H16_A1328 TRAP-type transporter, periplasmic component in Cupriavidus necator [Q0KC03]

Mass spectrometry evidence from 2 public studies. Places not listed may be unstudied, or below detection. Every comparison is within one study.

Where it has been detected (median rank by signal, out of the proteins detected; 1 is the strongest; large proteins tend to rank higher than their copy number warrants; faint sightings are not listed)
- cultured cells — rank 300 of 3100 (2 studies, 68 to 520)

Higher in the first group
- Cupriavidus necator H16 strain 2071 autotrophic cultures; 5% CO2 vs 0.05% CO2: 2.1-fold (n=3)

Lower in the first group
- Cupriavidus necator H16 cells from substrate-limited chemostats; dilution rate 0.25 per h vs 0.05 per h, both fructose-limited: 2.2-fold (n=4)